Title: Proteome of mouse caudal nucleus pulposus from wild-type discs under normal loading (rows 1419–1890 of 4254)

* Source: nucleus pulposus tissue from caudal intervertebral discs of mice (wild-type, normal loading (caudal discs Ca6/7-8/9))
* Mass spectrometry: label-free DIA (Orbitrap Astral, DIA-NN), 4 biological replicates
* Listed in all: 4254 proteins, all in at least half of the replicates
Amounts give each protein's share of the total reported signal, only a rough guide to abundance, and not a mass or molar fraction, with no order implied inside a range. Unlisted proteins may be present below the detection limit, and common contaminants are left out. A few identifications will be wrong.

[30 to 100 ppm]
Gene	Name
Aaas	Aladin
Aacs	Acetoacetyl-CoA synthetase
Abat	4-aminobutyrate aminotransferase, mitochondrial
Abcf1	ATP-binding cassette sub-family F member 1
Abraxas2	BRISC complex subunit Abraxas 2
Acaca	Acetyl-CoA carboxylase 1
Acad9	Complex I assembly factor ACAD9, mitochondrial
Acot13	Acyl-coenzyme A thioesterase 13
Add3	Gamma-adducin
Adpgk	ADP-dependent glucokinase
Agfg1	Arf-GAP domain and FG repeat-containing protein 1
Agpat3	1-acyl-sn-glycerol-3-phosphate acyltransferase gamma
Agpat4	1-acyl-sn-glycerol-3-phosphate acyltransferase delta
Akr1b10	Aldo-keto reductase family 1, member B10 (aldose reductase)
Akr1b8	Aldose reductase-related protein 2
Aldoart2	Fructose-bisphosphate aldolase
Alg5	Dolichyl-phosphate beta-glucosyltransferase
Alpl	Alkaline phosphatase, tissue-nonspecific isozyme
Ampd2	AMP deaminase 2
Ap3m2	AP-3 complex subunit mu-2
Apool	MICOS complex subunit Mic27
Appl2	DCC-interacting protein 13-beta
Arb2a	Cotranscriptional regulator ARB2A
Arhgef28	Rho guanine nucleotide exchange factor 28
Arhgef7	Rho guanine nucleotide exchange factor 7
Arih1	E3 ubiquitin-protein ligase ARIH1
Arih2	E3 ubiquitin-protein ligase ARIH2
As3mt	Arsenite methyltransferase
Asph	Aspartyl/asparaginyl beta-hydroxylase
Atp2b1	Plasma membrane calcium-transporting ATPase 1
Atp4a	Potassium-transporting ATPase alpha chain 1
Atp5mc2	ATP synthase F(0) complex subunit C2, mitochondrial
Bdh2	Dehydrogenase/reductase SDR family member 6
Bmp1	Bone morphogenetic protein 1
Ca13	Carbonic anhydrase 13
Cab39	Calcium-binding protein 39
Calu	Calumenin
Capn1	Calpain-1 catalytic subunit
Carmil1	F-actin-uncapping protein LRRC16A
Cars1	Cysteine--tRNA ligase, cytoplasmic
Cat	Catalase
Ccar1	Cell division cycle and apoptosis regulator protein 1
Ccdc22	Coiled-coil domain-containing protein 22
Cd151	CD151 antigen
Cdc42bpb	Serine/threonine-protein kinase MRCK beta
Cdk5rap3	CDK5 regulatory subunit-associated protein 3
Cds2	Phosphatidate cytidylyltransferase 2
Chkb	Choline/ethanolamine kinase
Cilp2	Cartilage intermediate layer protein 2
Clint1	Clathrin interactor 1
Cmbl	Carboxymethylenebutenolidase homolog
Col18a1	Collagen alpha-1(XVIII) chain
Colec12	Collectin-12
Colgalt1	Procollagen galactosyltransferase 1
Cope	Coatomer subunit epsilon
Copg2	Coatomer subunit gamma-2
Cops7a	COP9 signalosome complex subunit 7a
Cpne1	Copine-1
Cpne2	Copine-2
Cpt2	Carnitine O-palmitoyltransferase 2, mitochondrial
Creld1	Protein disulfide isomerase Creld1
Crybg1	Crystallin beta-gamma domain containing 1
Csnk2a2	Casein kinase II subunit alpha'
Ctps1	CTP synthase 1
Ctps2	CTP synthase 2
Ctsc	Dipeptidyl peptidase 1
Ctsk	Cathepsin K
Cul4a	Cullin-4A
Cygb	Cytoglobin
Cyp20a1	Cytochrome P450 20A1
Cyp3a13	Cytochrome P450 3A13
Cyrib	CYFIP-related Rac1 interactor B
Dab1	Disabled homolog 1
Ddx17	Probable ATP-dependent RNA helicase DDX17
Ddx23	RNA helicase
Ddx46	Probable ATP-dependent RNA helicase DDX46
Dhfr	Dihydrofolate reductase
Dld	Dihydrolipoyl dehydrogenase, mitochondrial
Dnajc5	DnaJ homolog subfamily C member 5
Dtd1	D-aminoacyl-tRNA deacylase 1
Ebp	3-beta-hydroxysteroid-Delta(8),Delta(7)-isomerase
Echs1	Enoyl-CoA hydratase, mitochondrial
Efl1	Elongation factor-like GTPase 1
Eif4h	Eukaryotic translation initiation factor 4H
Elmo2	Engulfment and cell motility protein 2
Elp1	Elongator complex protein 1
Elp3	Elongator complex protein 3
Emc1	ER membrane protein complex subunit 1
Emc3	ER membrane protein complex subunit 3
Epb41l3	Band 4.1-like protein 3
Erlec1	Endoplasmic reticulum lectin 1
Exoc3	Exocyst complex component 3
Exoc4	Exocyst complex component 4
Fam162a	Protein FAM162A
Fbxo22	F-box only protein 22
Fbxw17	F-box and WD-40 domain protein 17
Fcho2	F-BAR domain only protein 2
Fkbp4	Peptidyl-prolyl cis-trans isomerase FKBP4
Flad1	FAD synthase
Fnta	Protein farnesyltransferase/geranylgeranyltransferase type-1 subunit alpha
Fth1	Ferritin heavy chain
Galm	Galactose mutarotase
Gbp2	Guanylate-binding protein 2
Gclc	Glutamate--cysteine ligase catalytic subunit
Ggps1	Geranylgeranyl pyrophosphate synthase
Gigyf2	GRB10-interacting GYF protein 2
Glo1	Lactoylglutathione lyase
Gmfb	Glia maturation factor beta
Gmps	GMP synthase [glutamine-hydrolyzing]
Gnb4	Guanine nucleotide-binding protein subunit beta-4
Gpc4	Glypican-4
Gpld1	Phosphatidylinositol-glycan-specific phospholipase D
Gstm4	Glutathione S-transferase Mu 4
Gstz1	Maleylacetoacetate isomerase
Guk1	Guanylate kinase
H1-3	Histone H1.3
H6pd	GDH/6PGL endoplasmic bifunctional protein
Hgsnat	Heparan-alpha-glucosaminide N-acetyltransferase
Hip1	Huntingtin-interacting protein 1
Hnrnpul1	Heterogeneous nuclear ribonucleoprotein U-like protein 1
Hras	GTPase HRas
Hspa14	Heat shock 70 kDa protein 14
Iars1	Isoleucine--tRNA ligase, cytoplasmic
Ide	Insulin-degrading enzyme
Idh3b	Isocitrate dehydrogenase
Idh3g	Isocitrate dehydrogenase [NAD] subunit gamma 1, mitochondrial
Igf1r	Insulin-like growth factor 1 receptor
Il1rl1	Interleukin-1 receptor-like 1
Ilk	Scaffold protein ILK
Impa2	Inositol monophosphatase 2
Inf2	Inverted formin-2
Inpp4a	Inositol polyphosphate-4-phosphatase type I A
Inpp5f	Phosphatidylinositide phosphatase SAC2
Irgm1	Immunity-related GTPase family M protein 1
Isg15	Ubiquitin-like protein ISG15
Isyna1	Inositol-3-phosphate synthase 1
Itgb5	Integrin beta-5
Itpkb	Kinase
Ivd	Isovaleryl-CoA dehydrogenase, mitochondrial
Jup	Junction plakoglobin
Ktn1	Kinectin
L3hypdh	Trans-L-3-hydroxyproline dehydratase
Lbp	Lipopolysaccharide-binding protein
Lbr	Delta(14)-sterol reductase LBR
Lcmt1	Leucine carboxyl methyltransferase 1
Lect2	Leukocyte cell-derived chemotaxin-2
Lemd3	Inner nuclear membrane protein Man1
Limch1	LIM and calponin homology domains-containing protein 1
Lrp5	Low-density lipoprotein receptor-related protein 5
Lsm12	Protein LSM12
Luzp1	Leucine zipper protein 1
Lyz1	Lysozyme C-1
Macf1	Microtubule-actin cross-linking factor 1, isoforms 1/2/3/4
Macroh2a2	Core histone macro-H2A.2
Mark2	Serine/threonine-protein kinase MARK2
Matn2	Matrilin-2
Mcpt4	Mast cell protease 4
Memo1	Protein MEMO1
Mindy2	Ubiquitin carboxyl-terminal hydrolase MINDY-2
Mink1	Misshapen-like kinase 1
Mlf2	Myeloid leukemia factor 2
Mpp1	55 kDa erythrocyte membrane protein
Mtr	Methionine synthase
Mvb12a	Multivesicular body subunit 12A
Mydgf	Myeloid-derived growth factor
Myg1	MYG1 exonuclease
Myh7	Myosin-7
Myl6	Myosin light polypeptide 6
Myrip	Rab effector MyRIP
Nat2	Arylamine N-acetyltransferase 2
Ndufs2	NADH dehydrogenase [ubiquinone] iron-sulfur protein 2, mitochondrial
Ndufv1	NADH dehydrogenase [ubiquinone] flavoprotein 1, mitochondrial
Necap2	Adaptin ear-binding coat-associated protein 2
Nelfb	Negative elongation factor B
Nit1	Deaminated glutathione amidase
Nit2	Omega-amidase NIT2
Nmt2	Glycylpeptide N-tetradecanoyltransferase 2
Nomo1	BOS complex subunit NOMO1
Nop56	Nucleolar protein 56
Npepl1	Probable aminopeptidase NPEPL1
Nqo2	Ribosyldihydronicotinamide dehydrogenase [quinone]
Nr3c1	Glucocorticoid receptor
Nsun2	RNA cytosine C(5)-methyltransferase NSUN2
Nt5c3a	Cytosolic 5'-nucleotidase 3A
Nub1	NEDD8 ultimate buster 1
Nudt4	Diphosphoinositol polyphosphate phosphohydrolase 2
Numa1	Nuclear mitotic apparatus protein 1
Numbl	Numb-like protein
Nup133	Nuclear pore complex protein Nup133
Nup155	Nuclear pore complex protein Nup155
Nup205	Nucleoporin 205
Nup98	Nuclear pore complex protein Nup98-Nup96
Nutf2	Nuclear transport factor 2
Olfm1	Noelin
Osbpl1a	Oxysterol-binding protein-related protein 1
Osgep	tRNA N6-adenosine threonylcarbamoyltransferase
Paip1	Polyadenylate-binding protein-interacting protein 1
Pctp	Phosphatidylcholine transfer protein
Pdcd10	Programmed cell death protein 10
Pdcd6	Programmed cell death protein 6
Pde12	2',5'-phosphodiesterase 12
Pdk1	[Pyruvate dehydrogenase (acetyl-transferring)] kinase isozyme 1, mitochondrial
Pdlim1	PDZ and LIM domain protein 1
Pdxk	Pyridoxal kinase
Pgghg	Protein-glucosylgalactosylhydroxylysine glucosidase
Pgm2	Phosphopentomutase
Pmpcb	Mitochondrial-processing peptidase subunit beta
Polr2b	DNA-directed RNA polymerase II subunit RPB2
Ppcs	Phosphopantothenate--cysteine ligase
Ppfibp1	Liprin-beta-1
Ppic	Peptidyl-prolyl cis-trans isomerase C
Ppm1a	Protein phosphatase 1A
Ppp1ca	Serine/threonine-protein phosphatase PP1-alpha catalytic subunit
Ppp1r3g	Protein phosphatase 1 regulatory subunit 3G
Ppp6r3	Serine/threonine-protein phosphatase 6 regulatory subunit 3
Prcp	Lysosomal Pro-X carboxypeptidase
Preb	Guanine nucleotide-exchange factor SEC12
Prkaa2	5'-AMP-activated protein kinase catalytic subunit alpha-2
Prnp	Major prion protein
Pros1	Vitamin K-dependent protein S
Prpf6	Pre-mRNA-processing factor 6
Psmb9	Proteasome subunit beta type-9
Ptges3	Prostaglandin E synthase 3
Ptgr3	Prostaglandin reductase-3
Ptpn1	Tyrosine-protein phosphatase non-receptor type 1
Ptpn21	Tyrosine-protein phosphatase non-receptor type 21
Ptpn23	Tyrosine-protein phosphatase non-receptor type 23
Pwwp3b	PWWP domain-containing DNA repair factor 3B
Pycr2	Pyrroline-5-carboxylate reductase 2
Pycr3	Pyrroline-5-carboxylate reductase 3
Pygm	Glycogen phosphorylase, muscle form
Rab11fip1	Rab11 family-interacting protein 1
Rab23	Ras-related protein Rab-23
Rab3a	Ras-related protein Rab-3A
Rab3gap1	Rab3 GTPase-activating protein catalytic subunit
Rabggtb	Geranylgeranyl transferase type-2 subunit beta
Rad21	Double-strand-break repair protein rad21 homolog
Rae1	mRNA export factor
Ranbp10	Ran-binding protein 10
Rangap1	Ran GTPase-activating protein 1
Rbm25	RNA-binding protein 25
Rdh10	Retinol dehydrogenase 10
Rhog	Rho-related GTP-binding protein RhoG
Rigi	Antiviral innate immune response receptor RIG-I
Rnps1	RNA-binding protein with serine-rich domain 1
Rock1	Rho-associated protein kinase 1
Rpl32	Large ribosomal subunit protein eL32
Rps27l	Small ribosomal subunit protein eS27-like
Rufy1	RUN and FYVE domain-containing protein 1
Scamp2	Secretory carrier-associated membrane protein 2
Scamp3	Secretory carrier-associated membrane protein 3
Scfd1	Sec1 family domain-containing protein 1
Scrib	Protein scribble homolog
Sdhb	Succinate dehydrogenase [ubiquinone] iron-sulfur subunit, mitochondrial
Sdk2	Protein sidekick-2
Sec24b	Sec24 related gene family, member B (S. cerevisiae)
Sec61a1	Protein transport protein Sec61 subunit alpha isoform 1
Seh1l	Nucleoporin SEH1
Serpinh1	Serpin H1
Sgpl1	Sphingosine-1-phosphate lyase 1
Sh3bgrl3	SH3 domain-binding glutamic acid-rich-like protein 3
Slc16a1	Monocarboxylate transporter 1
Slc16a3	Monocarboxylate transporter 4
Slc25a20	Mitochondrial carnitine/acylcarnitine carrier protein
Slc3a2	Amino acid transporter heavy chain SLC3A2
Slc66a3	Solute carrier family 66 member 3
Smoc2	SPARC-related modular calcium-binding protein 2
Snap23	Synaptosomal-associated protein 23
Snap47	Synaptosomal-associated protein 47
Snf8	Vacuolar-sorting protein SNF8
Snrpd1	Small nuclear ribonucleoprotein Sm D1
Snta1	Alpha-1-syntrophin
Snx17	Sorting nexin-17
Snx18	Sorting nexin-18
Sort1	Sortilin
Spon1	Spondin-1
Sptan1	Spectrin alpha chain, non-erythrocytic 1
Src	Proto-oncogene tyrosine-protein kinase Src
Srp68	Signal recognition particle subunit SRP68
Srsf10	Serine/arginine-rich splicing factor 10
Srsf11	Serine and arginine-rich splicing factor 11
Ssr1	Translocon-associated protein subunit alpha
Stat1	Signal transducer and activator of transcription 1
Stat3	Signal transducer and activator of transcription 3
Steap3	Metalloreductase STEAP3
Stk3	Serine/threonine-protein kinase 3
Strip1	Striatin-interacting protein 1
Strn3	Striatin-3
Stx4	Syntaxin-4
Stx8	Syntaxin-8
Sulf2	Extracellular sulfatase Sulf-2
Supt16h	FACT complex subunit SPT16
Synm	Synemin
Taok1	Serine/threonine-protein kinase TAO1
Tapbp	Tapasin
Tbcd	Tubulin-specific chaperone D
Tbcel	Tubulin-specific chaperone cofactor E-like protein
Tcof1	Treacle protein
Thbs1	Thrombospondin-1
Thbs4	Thrombospondin-4
Them6	Protein THEM6
Thop1	Thimet oligopeptidase
Tial1	Nucleolysin TIAR
Tjp1	Tight junction protein 1
Tm9sf4	Transmembrane 9 superfamily member 4
Tmco1	Calcium load-activated calcium channel
Tmed4	Transmembrane emp24 domain-containing protein 4
Tmem106b	Transmembrane protein 106B
Tmem14c	Transmembrane protein 14C
Tmem30a	Cell cycle control protein 50A
Top1	DNA topoisomerase 1
Top2b	DNA topoisomerase 2-beta
Trappc4	Trafficking protein particle complex subunit 4
Trim28	Transcription intermediary factor 1-beta
Trim3	Tripartite motif-containing protein 3
Trim32	E3 ubiquitin-protein ligase TRIM32
Trnt1	CCA tRNA nucleotidyltransferase 1, mitochondrial
Tubb6	Tubulin beta-6 chain
U2surp	U2 snRNP-associated SURP motif-containing protein
Uap1	UDP-N-acetylhexosamine pyrophosphorylase
Uba6	Ubiquitin-like modifier-activating enzyme 6
Ubap2l	Ubiquitin-associated protein 2-like
Ube2k	Ubiquitin-conjugating enzyme E2 K
Ube2m	NEDD8-conjugating enzyme Ubc12
Ube3a	Ubiquitin-protein ligase E3A
Ubxn4	UBX domain-containing protein 4
Unc45a	Protein unc-45 homolog A
Usp4	Ubiquitin carboxyl-terminal hydrolase 4
Usp6nl	USP6 N-terminal-like protein
Usp7	Ubiquitin carboxyl-terminal hydrolase 7
Usp9x	Ubiquitin carboxyl-terminal hydrolase 9X
Vamp7	Vesicle-associated membrane protein 7
Vapa	Vesicle-associated membrane protein-associated protein A
Vit	Vitrin
Vps11	Vacuolar protein sorting-associated protein 11 homolog
Vps18	Vacuolar protein sorting-associated protein 18 homolog
Vps26c	Vacuolar protein sorting-associated protein 26C
Vps33a	Vacuolar protein sorting-associated protein 33A
Vps39	Vam6/Vps39-like protein
Vta1	Vacuolar protein sorting-associated protein VTA1 homolog
Vti1b	Vesicle transport through interaction with t-SNAREs homolog 1B
Washc2	WASH complex subunit 2
Wdr13	WD repeat-containing protein 13
Xrcc5	X-ray repair cross-complementing protein 5
Xrcc6	X-ray repair cross-complementing protein 6
Zc3h4	Zinc finger CCCH domain-containing protein 4
Zfp91	E3 ubiquitin-protein ligase ZFP91
Zfr	Zinc finger RNA-binding protein
Zmpste24	CAAX prenyl protease 1 homolog
Znf22	Zinc finger protein 22
Znf512	Zinc finger protein 512

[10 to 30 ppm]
Gene	Name
Abcf3	ATP-binding cassette sub-family F member 3
Acsf2	Medium-chain acyl-CoA ligase ACSF2, mitochondrial
Actr10	Actin-related protein 10
Alkbh5	RNA demethylase ALKBH5
Arfgap1	ADP-ribosylation factor GTPase-activating protein 1
Arglu1	Arginine and glutamate-rich protein 1
Arvcf	Splicing regulator ARVCF
Asrgl1	Isoaspartyl peptidase/L-asparaginase
Atg16l1	Autophagy-related protein 16-1
Cald1	Caldesmon 1
Camk1	Calcium/calmodulin-dependent protein kinase type 1
Camk2g	Calcium/calmodulin-dependent protein kinase type II subunit gamma
Cd47	Leukocyte surface antigen CD47
Cdc42bpa	Serine/threonine-protein kinase MRCK alpha
Cep170	Centrosomal protein of 170 kDa
Cobl	Protein cordon-bleu
Crbn	Protein cereblon
Ctbp1	C-terminal-binding protein 1
Cyth1	Cytohesin-1
Ddhd2	Triacylglycerol hydrolase DDHD2
Diaph1	Protein diaphanous homolog 1
Dip2b	Disco-interacting protein 2 homolog B
Dis3l2	DIS3-like exonuclease 2
Dkc1	H/ACA ribonucleoprotein complex subunit DKC1
Dnajc10	DnaJ homolog subfamily C member 10
Dock5	Dedicator of cytokinesis protein 5
Dsc2	Desmocollin-2
Edil3	EGF-like repeat and discoidin I-like domain-containing protein 3
Eef1a2	Elongation factor 1-alpha 2
Egfr	Epidermal growth factor receptor
Elp2	Elongator complex protein 2
Emd	Emerin
Engase	Cytosolic endo-beta-N-acetylglucosaminidase
Entpd5	Ectonucleoside triphosphate diphosphohydrolase 5
Epb41l2	Band 4.1-like protein 2
Epha4	Ephrin type-A receptor 4
Flnc	Filamin-C
Fuca1	Tissue alpha-L-fucosidase
Gatd1	Glutamine amidotransferase-like class 1 domain-containing protein 1
Glb1	Beta-galactosidase
Glyr1	Cytokine-like nuclear factor N-PAC
Gnb1	Guanine nucleotide-binding protein G(I)/G(S)/G(T) subunit beta-1
Gnpnat1	Glucosamine 6-phosphate N-acetyltransferase
Grb10	Growth factor receptor-bound protein 10
Hdgfl2	Hepatoma-derived growth factor-related protein 2
Hint3	Adenosine 5'-monophosphoramidase HINT3
Hspbp1	Hsp70-binding protein 1
Htt	Huntingtin
Ift25	Intraflagellar transport protein 25 homolog
Ipo5	Importin-5
Iqsec1	IQ motif and SEC7 domain-containing protein 1
Isoc1	Isochorismatase domain-containing protein 1
Itfg1	T-cell immunomodulatory protein
Itsn2	Intersectin-2
Kct2	Keratinocyte-associated transmembrane protein 2
Kyat1	Kynurenine--oxoglutarate transaminase 1
Lemd2	LEM domain-containing protein 2
Lsm8	U6 snRNA-associated Sm-like protein LSm8
Man2b2	Epididymis-specific alpha-mannosidase
Maoa	Amine oxidase [flavin-containing] A
Map2k4	Dual specificity mitogen-activated protein kinase kinase 4
Mcu	Calcium uniporter protein, mitochondrial
Mthfd1l	Monofunctional C1-tetrahydrofolate synthase, mitochondrial
Mtrex	Exosome RNA helicase MTR4
Mxra8	Matrix remodeling-associated protein 8
Niban2	Protein Niban 2
Nt5dc1	5'-nucleotidase domain-containing protein 1
Nup85	Nuclear pore complex protein Nup85
Oxr1	Oxidation resistance protein 1
P3h1	Prolyl 3-hydroxylase 1
Pak2	Serine/threonine-protein kinase PAK 2
Parn	Poly(A)-specific ribonuclease PARN
Pbdc1	Protein PBDC1
Pcyt2	Ethanolamine-phosphate cytidylyltransferase
Pdia6	Protein disulfide-isomerase A6
Pip4p2	Type 2 phosphatidylinositol 4,5-bisphosphate 4-phosphatase
Plpp1	Phospholipid phosphatase 1
Plxnb2	Plexin-B2
Pmpca	Mitochondrial-processing peptidase subunit alpha
Pnn	Pinin
Pnp	Purine nucleoside phosphorylase
Prkg1	cGMP-dependent protein kinase 1
Prpf3	U4/U6 small nuclear ribonucleoprotein Prp3
Ptrh2	Peptidyl-tRNA hydrolase 2, mitochondrial
Puf60	Poly(U)-binding-splicing factor PUF60
Rab3d	Ras-related protein Rab-3D
Rab4b	Ras-related protein Rab-4B
Rbbp7	Histone-binding protein RBBP7
Recql	ATP-dependent DNA helicase Q1
Retreg2	Reticulophagy regulator 2
Rnmt	mRNA cap guanine-N(7) methyltransferase
Rps18	Small ribosomal subunit protein uS13
Rras2	Ras-related protein R-Ras2
Rrm2b	Ribonucleoside-diphosphate reductase subunit M2 B
Rufy2	RUN and FYVE domain-containing protein 2
Serbp1	SERPINE1 mRNA-binding protein 1
Sesn3	Sestrin-3
Shpk	Sedoheptulokinase
Slc25a12	Electrogenic aspartate/glutamate antiporter SLC25A12, mitochondrial
Slit3	Slit homolog 3 protein
Smchd1	Structural maintenance of chromosomes flexible hinge domain-containing protein 1
Sms	Spermine synthase
Sostdc1	Sclerostin domain-containing protein 1
Sri	Sorcin
Srp54	Signal recognition particle subunit SRP54
Stom	Stomatin
Sumo1	Small ubiquitin-related modifier 1
Sun2	SUN domain-containing protein 2
Supt5h	Transcription elongation factor SPT5
Tbc1d10b	TBC1 domain family member 10B
Tbc1d23	TBC1 domain family member 23
Tpd52l2	Tumor protein D54
Tpt1	Translationally-controlled tumor protein
Tra2a	Transformer-2 protein homolog alpha
Usp47	Ubiquitin carboxyl-terminal hydrolase 47
Vac14	Protein VAC14 homolog
Vps35l	VPS35 endosomal protein-sorting factor-like
Wdr54	WD repeat-containing protein 54
Wdr7	WD repeat-containing protein 7
Yif1b	Protein YIF1B
Yipf4	Protein YIPF4